Chitin-binding type-2 domain-containing protein (CELE_Y45F10B.13), Caenorhabditis elegans

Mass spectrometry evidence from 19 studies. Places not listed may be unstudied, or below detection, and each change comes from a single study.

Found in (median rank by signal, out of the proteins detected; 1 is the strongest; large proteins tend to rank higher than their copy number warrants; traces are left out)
young adult  #1300 of 5200 (2 studies, 740 to 1800)
whole animal  #1900 of 5000 (3 studies, 1100 to 2200)
whole body  #1900 of 5100 (4 studies, 1400 to 2800)
whole organism  #1800 of 4100 (6 studies, 400 to 3100)

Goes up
daf-2(e1370) vs wild type, both at day 15 of adulthood [whole adult C. elegans worms]: 1.9-fold (n=4)

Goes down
UV-B (60 mJ/cm2, 6 h) vs mock treatment [whole L1 larvae of Caenorhabditis elegans lin-52(n771) mutants]: 1.5-fold (n=5)
day 6 vs day 0, wild type [insoluble protein aggregates from Caenorhabditis elegans]: 1.8-fold (n=3)
day 15 vs day 1 of adulthood, wild type [whole adult C. elegans worms]: 2.1-fold (n=4)

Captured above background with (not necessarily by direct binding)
DAF-16::TurboID pull-down vs control line pull-down, wild-type background [streptavidin pull-downs of biotinylated proteins from whole Caenorhabditis elegans animals]: 54-fold (n=3)
DAF-16::TurboID pull-down in daf-2(e1370) vs control line pull-down [streptavidin pull-downs of biotinylated proteins from whole Caenorhabditis elegans animals]: 46-fold (n=3)
TurboID::NPP-14 pull-down vs TurboID::PIE-1 3'UTR control [TurboID proximity-labelling pull-downs from adult Caenorhabditis elegans]: 14-fold (n=3)
SUTU-7::TurboID pull-down vs rab-3 promoter TurboID control pull-down [streptavidin pull-downs from whole-worm lysates of Caenorhabditis elegans]: 13000-fold (n=3)